## S-adenosylmethionine-dependent methyltransferase domain-containing protein (PA1407), Pseudomonas aeruginosa

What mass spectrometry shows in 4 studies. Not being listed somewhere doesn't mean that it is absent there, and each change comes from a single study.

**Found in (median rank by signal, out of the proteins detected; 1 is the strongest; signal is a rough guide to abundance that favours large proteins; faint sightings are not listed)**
  cultured cells (Pseudomonas aeruginosa with Pseudomonas phage WCHPA-P1) — rank 1700 of 3400 (1 study)
  cultured cells (Pseudomonas aeruginosa with Pseudomonas phage phiKZ) — rank 1800 of 2700 (1 study)
  cultured cells — rank 2200 of 3900 (2 studies, 2100 to 2200)